## PI 14:0_16:0

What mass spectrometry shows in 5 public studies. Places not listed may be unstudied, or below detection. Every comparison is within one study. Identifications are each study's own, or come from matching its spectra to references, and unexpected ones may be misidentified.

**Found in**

basal ganglia (Mus musculus)	2 studies
cerebellum (Mus musculus)	2 studies
cerebral cortex (Mus musculus)	2 studies
hypothalamus (Mus musculus)	2 studies
medulla (Mus musculus)	2 studies
midbrain (Mus musculus)	2 studies
olfactory bulb (Mus musculus)	2 studies
pons (Mus musculus)	2 studies
thalamus (Mus musculus)	2 studies
MDA-MB-231 cells (Homo sapiens)	1 study
testis (Mus musculus)	1 study
hippocampus (Mus musculus)	1 study

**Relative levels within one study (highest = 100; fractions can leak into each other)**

Mus musculus: medulla 100, pons 68, olfactory bulb 62, thalamus 43, down to hippocampus 1

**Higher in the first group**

lauric acid-rich diet vs normal chow, both with vehicle, in plasma of female mice with experimental autoimmune encephalomyelitis: 15x (n=9)

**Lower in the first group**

16 weeks vs 3 weeks old, in cerebellum of male and female C57BL/6NCrl mice: 4.7x (n=16)
59 weeks vs 16 weeks old, in cerebellum of male and female C57BL/6NCrl mice: 5.7x (n=16)
16 weeks vs 3 weeks old, in cerebral cortex of male and female C57BL/6NCrl mice: 8.2x (n=16)

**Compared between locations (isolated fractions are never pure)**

cerebellum vs cerebral cortex, both 16 weeks old, in Mus musculus: 2.6x higher (n=16)
cerebellum vs cerebral cortex, in brain regions of 92-week-old wild-type C57BL/6N mice: 3.6x higher (n=16)
olfactory bulb vs cerebral cortex, in brain regions of 92-week-old wild-type C57BL/6N mice: 5.9x higher (n=15)